== Rattus norvegicus Ap4e1 (AP-4 complex subunit epsilon) ==

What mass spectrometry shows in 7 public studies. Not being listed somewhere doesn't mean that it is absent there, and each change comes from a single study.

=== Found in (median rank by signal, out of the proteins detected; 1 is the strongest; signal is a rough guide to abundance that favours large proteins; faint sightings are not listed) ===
- neurointermediate lobe of pituitary — rank 3400 of 7400 (2 studies, 2700 to 4200)
- INS-1E cells — rank 4800 of 10000 (1 study)
- heart — rank 4100 of 6700 (1 study)
- NR8383 cells — rank 4000 of 6000 (1 study)
- spinal cord — rank 4900 of 7100 (1 study)

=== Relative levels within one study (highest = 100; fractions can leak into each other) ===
- fractions of INS-1E cells: cytoplasm 100, whole 54, nucleus 30, membranes 20

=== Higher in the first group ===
- 3 days of differentiation vs undifferentiated myoblasts [membrane-enriched fraction of rat L6 myoblast cell line differentiated into myotubes]: 1.4x (n=3)
- 7-day myotubes vs undifferentiated myoblasts [membrane-enriched fraction of rat L6 myoblast cell line differentiated into myotubes]: 1.5x (n=3)

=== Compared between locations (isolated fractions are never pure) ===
- membrane fraction vs total lysate [Rattus norvegicus INS-1E cells]: 3.2x lower (n=3)
- nucleus vs total lysate [Rattus norvegicus INS-1E cells]: 1.9x lower (n=3)